Drosophila melanogaster SmD1, Probable small nuclear ribonucleoprotein Sm D1

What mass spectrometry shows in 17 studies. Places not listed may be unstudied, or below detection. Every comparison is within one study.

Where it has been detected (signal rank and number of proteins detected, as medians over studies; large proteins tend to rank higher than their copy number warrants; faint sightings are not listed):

S2R+ cells [no. 1000 of 4200 (1 study)]
preblastoderm embryo extract [no. 1100 of 2500 (1 study)]
S2 cells (Drosophila melanogaster with Cricket paralysis virus) [no. 890 of 1400 (1 study)]
S2 cells [no. 900 of 1400 (1 study)]
head [no. 1800 of 5300 (3 studies, 1600 to 2800)]
testis [no. 1900 of 5700 (1 study)]
prepupa [no. 2300 of 6900 (1 study)]
whole body [no. 2100 of 4900 (2 studies, 1500 to 2700)]

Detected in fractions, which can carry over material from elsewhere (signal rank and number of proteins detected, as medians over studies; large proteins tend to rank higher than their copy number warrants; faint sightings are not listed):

L2-4 cells, chromatin [no. 110 of 3400 (1 study)]
embryo, nucleus [no. 160 of 3600 (1 study)]
L2-4 cells, soluble nuclear extract [no. 340 of 3800 (1 study)]
L2-4 cells, final pellet [no. 460 of 3300 (1 study)]
L2-4 cells, membranes [no. 520 of 3900 (1 study)]
Kc167 cells, nucleus [no. 570 of 3600 (1 study)]
L2-4 cells, cytoplasm [no. 570 of 3300 (1 study)]
S2 cells, lipid droplets [no. 1000 of 4100 (1 study)]

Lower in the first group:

P. entomophila infection (16 h) vs uninfected — dissected guts of adult female Drosophila melanogaster — 2.1× (n=5)

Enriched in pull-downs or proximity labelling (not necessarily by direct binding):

cytosolic V5-TurboID vs lacZ without TurboID — NeutrAvidin pull-downs of biotinylated proteins from fat body of Drosophila melanogaster larvae 0 h after wing imaginal disc ablation — 5.3× (n=3)
formaldehyde crosslinked vs non-crosslinked — peptides released from oligo-dT pull-downs of Drosophila S2 cells — quantified only in FA (n=3)
SmD3::HA pull-down vs no-tag control — anti-HA pull-downs from wing imaginal discs of third-instar Drosophila melanogaster larvae — 15× (n=4)